Title: Protein abundance in mouse Lewis lung carcinoma cells (rows 1–259 of 5456)

Lewis lung carcinoma (LLC) is a mouse lung cancer line that is often grown as tumours in mice to evaluate anticancer drugs. Whole-cell protein was measured across cultures given vehicle or compounds including the thioredoxin reductase inhibitors auranofin and two newer compounds more selective for the cytosolic enzyme Txnrd1, at growth-halving doses. Thioredoxin reductase keeps thioredoxin reduced and is a central part of the cell's antioxidant machinery. The conditions are pooled here to describe the line's overall protein content.

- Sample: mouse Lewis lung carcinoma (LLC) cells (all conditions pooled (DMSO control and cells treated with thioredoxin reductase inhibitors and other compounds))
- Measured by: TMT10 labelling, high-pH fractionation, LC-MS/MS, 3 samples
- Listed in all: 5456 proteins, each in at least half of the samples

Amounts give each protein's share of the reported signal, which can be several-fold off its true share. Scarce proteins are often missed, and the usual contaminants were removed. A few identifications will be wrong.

- Ahnak AHNAK nucleoprotein; 0.9%
- Plec Plectin; 0.64%
- Vim Vimentin; 0.43%
- Myh9 Myosin-9; 0.4%
- Dync1h1 Cytoplasmic dynein 1 heavy chain 1; 0.39%
- Flna Filamin-A; 0.33%
- Hsp90ab1 Heat shock protein HSP 90-beta; 0.33%
- Ncl Nucleolin; 0.32%
- Hspa8 Heat shock cognate 71 kDa protein; 0.32%
- Pkm Pyruvate kinase PKM; 0.31%
- Actb Actin, cytoplasmic 1; 0.3%
- Eef2 Elongation factor 2; 0.29%
- Gapdh Glyceraldehyde-3-phosphate dehydrogenase; 0.26%
- Flnb Filamin-B; 0.26%
- Eef1a1 Elongation factor 1-alpha 1; 0.26%
- Eno1 Alpha-enolase; 0.24%
- Tln1 Talin-1; 0.24%
- H2bc4/H2bc9/H2bc18/… Histone H2B type 1-C/E/G; 0.23%
- Hspd1 60 kDa heat shock protein, mitochondrial; 0.22%
- Myof Myoferlin; 0.22%
- Vcl Vinculin; 0.2%
- Lmna Prelamin-A/C; 0.19%
- Eprs1 Bifunctional glutamate/proline--tRNA ligase; 0.18%
- Cltc Clathrin heavy chain 1; 0.18%
- H1-3 Histone H1.3; 0.18%
- Tubb4b Tubulin beta-4B chain; 0.18%
- Hspa9 Stress-70 protein, mitochondrial; 0.18%
- Hspa4 Heat shock 70 kDa protein 4; 0.18%
- Hsp90b1 Endoplasmin; 0.17%
- Iqgap1 Ras GTPase-activating-like protein IQGAP1; 0.17%
- Top2a DNA topoisomerase 2-alpha; 0.17%
- Prpf8 Pre-mRNA-processing-splicing factor 8; 0.16%
- H4c1 Histone H4; 0.16%
- Mybbp1a Myb-binding protein 1A; 0.16%
- Actn4 Alpha-actinin-4; 0.16%
- Fasn Fatty acid synthase; 0.16%
- Tuba1b Tubulin alpha-1B chain; 0.16%
- Pdia3 Protein disulfide-isomerase A3; 0.16%
- Ldha L-lactate dehydrogenase A chain; 0.15%
- Tpr Nucleoprotein TPR; 0.15%
- Snrnp200 U5 small nuclear ribonucleoprotein 200 kDa helicase; 0.15%
- Rrbp1 Ribosome-binding protein 1; 0.15%
- Stip1 Stress-induced-phosphoprotein 1; 0.15%
- Ppia Peptidyl-prolyl cis-trans isomerase A; 0.15%
- Pgk1 Phosphoglycerate kinase 1; 0.15%
- Hspa5 Endoplasmic reticulum chaperone BiP; 0.15%
- Anxa5 Annexin A5; 0.15%
- Ddx21 Nucleolar RNA helicase 2; 0.14%
- Cct8 T-complex protein 1 subunit theta; 0.14%
- Msn Moesin; 0.14%
- Mthfd1 C-1-tetrahydrofolate synthase, cytoplasmic; 0.14%
- Hnrnpu Heterogeneous nuclear ribonucleoprotein U; 0.14%
- Hnrnpm Heterogeneous nuclear ribonucleoprotein M; 0.14%
- Anxa1 Annexin A1; 0.14%
- Ranbp2 E3 SUMO-protein ligase RanBP2; 0.14%
- Lrpprc Leucine-rich PPR motif-containing protein, mitochondrial; 0.14%
- P4hb Protein disulfide-isomerase; 0.14%
- Gcn1 Stalled ribosome sensor GCN1; 0.13%
- Hsp90aa1 Heat shock protein HSP 90-alpha; 0.13%
- Fn1 Fibronectin; 0.13%
- Vcp Transitional endoplasmic reticulum ATPase; 0.13%
- Anxa2 Annexin A2; 0.13%
- Uggt1 UDP-glucose:glycoprotein glucosyltransferase 1; 0.13%
- Lgals1 Galectin-1; 0.13%
- Map1b Microtubule-associated protein 1B; 0.13%
- Pabpc1 Polyadenylate-binding protein 1; 0.13%
- Npm1 Nucleophosmin; 0.13%
- Lars1 Leucine--tRNA ligase, cytoplasmic; 0.12%
- Cct5 T-complex protein 1 subunit epsilon; 0.12%
- Cfl1 Cofilin-1; 0.12%
- Mdh2 Malate dehydrogenase, mitochondrial; 0.12%
- Rpl4 Large ribosomal subunit protein uL4; 0.12%
- Rpl3 Large ribosomal subunit protein uL3; 0.12%
- Chd4 Chromodomain-helicase-DNA-binding protein 4; 0.12%
- Smchd1 Structural maintenance of chromosomes flexible hinge domain-containing protein 1; 0.12%
- Mthfd1l Monofunctional C1-tetrahydrofolate synthase, mitochondrial; 0.12%
- Mki67 Proliferation marker protein Ki-67; 0.11%
- Ckap5 Cytoskeleton-associated protein 5; 0.11%
- Eif3a Eukaryotic translation initiation factor 3 subunit A; 0.11%
- Atp5f1a ATP synthase F(1) complex subunit alpha, mitochondrial; 0.11%
- Canx Calnexin; 0.11%
- Cad Multifunctional protein CAD; 0.11%
- Dst Dystonin; 0.11%
- Parp1 Poly [ADP-ribose] polymerase; 0.11%
- Aldoa Fructose-bisphosphate aldolase; 0.11%
- Cct3 T-complex protein 1 subunit gamma; 0.11%
- Rps3a Small ribosomal subunit protein eS1; 0.11%
- Copa Coatomer subunit alpha; 0.11%
- Dhx9 ATP-dependent RNA helicase A; 0.11%
- Uba1 Ubiquitin-like modifier-activating enzyme 1; 0.11%
- Hdlbp Vigilin; 0.11%
- Aars1 Alanine--tRNA ligase, cytoplasmic; 0.11%
- Eif4a1 Eukaryotic initiation factor 4A-I; 0.11%
- Cand1 Cullin-associated NEDD8-dissociated protein 1; 0.11%
- Ywhae 14-3-3 protein epsilon; 0.11%
- Gpi Glucose-6-phosphate isomerase; 0.11%
- Cct4 T-complex protein 1 subunit delta; 0.11%
- Vars1 Valine--tRNA ligase; 0.11%
- Snd1 Staphylococcal nuclease domain-containing protein 1; 0.11%
- Pdcd11 Protein RRP5 homolog; 0.1%
- Atp5f1b ATP synthase F(1) complex catalytic subunit beta, mitochondrial; 0.1%
- Ddx5 Probable ATP-dependent RNA helicase DDX5; 0.1%
- Pa2g4 Proliferation-associated protein 2G4; 0.1%
- Sptan1 Spectrin alpha chain, non-erythrocytic 1; 0.1%
- Eif4g1 Eukaryotic translation initiation factor 4, gamma 1; 0.1%
- Pfn1 Profilin-1; 0.1%
- Slc25a5 ADP/ATP translocase 2; 0.1%
- Tpi1 Triosephosphate isomerase; 0.1%
- Ubr4 E3 ubiquitin-protein ligase UBR4; 0.1%
- Pdia4 Protein disulfide-isomerase A4; 0.1%
- Aco2 Aconitate hydratase, mitochondrial; 0.1%
- Rack1 Small ribosomal subunit protein RACK1; 0.099%
- Smc2 Structural maintenance of chromosomes protein 2; 0.098%
- Rps4x Small ribosomal subunit protein eS4; 0.098%
- Immt MICOS complex subunit Mic60; 0.098%
- Kpnb1 Importin subunit beta-1; 0.098%
- Atic Bifunctional purine biosynthesis protein ATIC; 0.098%
- Smc1a Structural maintenance of chromosomes protein 1A; 0.098%
- Numa1 Nuclear mitotic apparatus protein 1; 0.098%
- Smc3 Structural maintenance of chromosomes protein 3; 0.098%
- Nme2 Nucleoside diphosphate kinase B; 0.097%
- Tpp2 Tripeptidyl-peptidase 2; 0.097%
- Aldh2 Aldehyde dehydrogenase, mitochondrial; 0.096%
- Tcp1 T-complex protein 1 subunit alpha; 0.096%
- Sf3b1 Splicing factor 3B subunit 1; 0.095%
- Iars1 Isoleucine--tRNA ligase, cytoplasmic; 0.095%
- Rps2 Small ribosomal subunit protein uS5; 0.094%
- Hsph1 Heat shock protein 105 kDa; 0.094%
- Cct7 T-complex protein 1 subunit eta; 0.094%
- Ipo5 Importin-5; 0.093%
- Rock2 Rho-associated protein kinase 2; 0.093%
- Rnf213 E3 ubiquitin-protein ligase RNF213; 0.092%
- Ddb1 DNA damage-binding protein 1; 0.092%
- Yars1 Tyrosine--tRNA ligase, cytoplasmic; 0.092%
- Hnrnpl Heterogeneous nuclear ribonucleoprotein L; 0.091%
- Rpl5 Large ribosomal subunit protein uL18; 0.091%
- Hist2h2aa1/H2ac20 Histone H2A type 2-A; 0.091%
- Pdcd6ip Programmed cell death 6-interacting protein; 0.091%
- Phgdh D-3-phosphoglycerate dehydrogenase; 0.09%
- Sf3b3 Splicing factor 3B subunit 3; 0.09%
- Lrp1 Prolow-density lipoprotein receptor-related protein 1; 0.09%
- Krt8 Keratin, type II cytoskeletal 8; 0.09%
- Eef1g Elongation factor 1-gamma; 0.09%
- Rpl7 Large ribosomal subunit protein uL30; 0.089%
- Fkbp4 Peptidyl-prolyl cis-trans isomerase FKBP4; 0.089%
- Ddx46 Probable ATP-dependent RNA helicase DDX46; 0.089%
- Ecpas Proteasome adapter and scaffold protein ECM29; 0.089%
- Rps3 Small ribosomal subunit protein uS3; 0.089%
- Atp2a2 Sarcoplasmic/endoplasmic reticulum calcium ATPase 2; 0.089%
- Hnrnpa2b1 Heterogeneous nuclear ribonucleoproteins A2/B1; 0.089%
- H3c2 Histone H3.2; 0.088%
- Cse1l Exportin-2; 0.088%
- Shmt2 Serine hydroxymethyltransferase, mitochondrial; 0.088%
- Mcm3 DNA replication licensing factor MCM3; 0.087%
- Hnrnpa3 Heterogeneous nuclear ribonucleoprotein A3; 0.087%
- Lmnb1 Lamin-B1; 0.087%
- Gart Trifunctional purine biosynthetic protein adenosine-3; 0.087%
- Ahcy Adenosylhomocysteinase; 0.086%
- Psmd2 26S proteasome non-ATPase regulatory subunit 2; 0.086%
- Rars1 Arginine--tRNA ligase, cytoplasmic; 0.086%
- Slc25a3 Solute carrier family 25 member 3; 0.086%
- Prdx1 Peroxiredoxin-1; 0.086%
- Cct2 T-complex protein 1 subunit beta; 0.086%
- Ktn1 Kinectin; 0.085%
- Heatr1 HEAT repeat-containing protein 1; 0.085%
- Gars1 Glycine--tRNA ligase; 0.085%
- Supt16h FACT complex subunit SPT16; 0.085%
- Gstp1 Glutathione S-transferase P 1; 0.085%
- Gdi2 Rab GDP dissociation inhibitor beta; 0.085%
- Tcof1 Treacle protein; 0.085%
- Map4 Microtubule-associated protein 4; 0.084%
- Atp1a1 Sodium/potassium-transporting ATPase subunit alpha-1; 0.083%
- Psmd1 26S proteasome non-ATPase regulatory subunit 1; 0.083%
- Igf2r Cation-independent mannose-6-phosphate receptor; 0.083%
- Pitrm1 Presequence protease, mitochondrial; 0.083%
- Npepps Puromycin-sensitive aminopeptidase; 0.082%
- Prep Prolyl endopeptidase; 0.082%
- Pcna Proliferating cell nuclear antigen; 0.082%
- Hk1 Hexokinase-1; 0.082%
- Ap2b1 AP-2 complex subunit beta; 0.081%
- Utp20 Small subunit processome component 20 homolog; 0.081%
- Prdx6 Peroxiredoxin-6; 0.081%
- Prrc2c Protein PRRC2C; 0.081%
- Eftud2 116 kDa U5 small nuclear ribonucleoprotein component; 0.081%
- Pgd 6-phosphogluconate dehydrogenase, decarboxylating; 0.081%
- Myh10 Myosin-10; 0.081%
- Pgam1 Phosphoglycerate mutase 1; 0.08%
- Nes Nestin; 0.08%
- Ssb Lupus La protein homolog; 0.08%
- Nup93 Nuclear pore complex protein Nup93; 0.08%
- Tars1 Threonine--tRNA ligase 1, cytoplasmic; 0.08%
- Acly ATP-citrate synthase; 0.079%
- Top1 DNA topoisomerase 1; 0.079%
- Idh1 Isocitrate dehydrogenase [NADP] cytoplasmic; 0.079%
- Naa15 N-alpha-acetyltransferase 15, NatA auxiliary subunit; 0.079%
- Eif3b Eukaryotic translation initiation factor 3 subunit B; 0.079%
- Kif5b Kinesin-1 heavy chain; 0.079%
- Msh6 DNA mismatch repair protein Msh6; 0.078%
- Acaca Acetyl-CoA carboxylase 1; 0.078%
- Copb1 Coatomer subunit beta; 0.078%
- Vdac1 Non-selective voltage-gated ion channel VDAC1; 0.078%
- Eif2s2 Eukaryotic translation initiation factor 2 subunit 2; 0.078%
- Pdia6 Protein disulfide-isomerase A6; 0.077%
- Serpinb6 Serpin B6; 0.077%
- Nsun2 RNA cytosine C(5)-methyltransferase NSUN2; 0.077%
- Huwe1 E3 ubiquitin-protein ligase HUWE1; 0.076%
- Cct6a T-complex protein 1 subunit zeta; 0.076%
- Septin9 Septin-9; 0.076%
- Lamb1 Laminin subunit beta-1; 0.075%
- Cap1 Adenylyl cyclase-associated protein 1; 0.075%
- Txn Thioredoxin; 0.075%
- Sptbn1 Spectrin beta chain, non-erythrocytic 1; 0.075%
- Tkt Transketolase; 0.074%
- Serpinh1 Serpin H1; 0.074%
- Psat1 Phosphoserine aminotransferase; 0.074%
- Mcm5 DNA replication licensing factor MCM5; 0.074%
- Flii Protein flightless-1 homolog; 0.074%
- Got2 Aspartate aminotransferase, mitochondrial; 0.074%
- Trim28 Transcription intermediary factor 1-beta; 0.073%
- Psmd3 26S proteasome non-ATPase regulatory subunit 3; 0.073%
- Calr Calreticulin; 0.073%
- Msh2 DNA mismatch repair protein Msh2; 0.072%
- Gpd2 Glycerol-3-phosphate dehydrogenase, mitochondrial; 0.072%
- Ddx3x/D1Pas1 ATP-dependent RNA helicase DDX3X; 0.072%
- Xpo1 Exportin-1; 0.072%
- Ogdh 2-oxoglutarate dehydrogenase complex component E1; 0.072%
- Hspg2 Basement membrane-specific heparan sulfate proteoglycan core protein; 0.072%
- Actn1 Alpha-actinin-1; 0.071%
- Dpysl2 Dihydropyrimidinase-related protein 2; 0.071%
- Cald1 Caldesmon 1; 0.07%
- Ckap4 Cytoskeleton-associated protein 4; 0.07%
- Ppid Peptidyl-prolyl cis-trans isomerase D; 0.07%
- Tagln2 Transgelin-2; 0.07%
- Tpm1 Tropomyosin 1, alpha; 0.07%
- Khsrp Far upstream element-binding protein 2; 0.07%
- Slc25a24 Mitochondrial adenyl nucleotide antiporter SLC25A24; 0.07%
- Eef1d Elongation factor 1-delta; 0.07%
- Hadha Trifunctional enzyme subunit alpha, mitochondrial; 0.07%
- Glud1 Glutamate dehydrogenase 1, mitochondrial; 0.07%
- Kars1 Lysine--tRNA ligase; 0.069%
- Copb2 Coatomer subunit beta'; 0.069%
- Dars1 Aspartate--tRNA ligase, cytoplasmic; 0.069%
- Matr3 Matrin-3; 0.069%
- Psmc3 26S proteasome regulatory subunit 6A; 0.069%
- Srrm2 Serine/arginine repetitive matrix protein 2; 0.069%
- Nop56 Nucleolar protein 56; 0.068%
- Nsf Vesicle-fusing ATPase; 0.068%
- Cacybp Calcyclin-binding protein; 0.068%
- Hk2 Hexokinase-2; 0.068%
- Lta4h Leukotriene A-4 hydrolase; 0.068%
- Trap1 Heat shock protein 75 kDa, mitochondrial; 0.067%
- Top2b DNA topoisomerase 2-beta; 0.067%
- Suclg2 Succinate--CoA ligase [GDP-forming] subunit beta, mitochondrial; 0.067%
- Tomm70 Mitochondrial import receptor subunit TOM70; 0.067%
- Eif2s1 Eukaryotic translation initiation factor 2 subunit 1; 0.067%
- Ppp2r1a Serine/threonine-protein phosphatase 2A 65 kDa regulatory subunit A alpha isoform; 0.067%
- Hnrnpr Heterogeneous nuclear ribonucleoprotein Q; 0.067%
- Csde1 Cold shock domain-containing protein E1; 0.067%
- Hnrnpk Heterogeneous nuclear ribonucleoprotein K; 0.067%

Large structural and scaffold proteins lead the list: the giant AHNAK nucleoprotein, plectin, vimentin, non-muscle myosin-9 and filamins A and B. Vimentin is typical of cells with mesenchymal character. DNA topoisomerase 2-alpha and nucleolar proteins such as nucleolin also rank high, in keeping with rapidly dividing cells.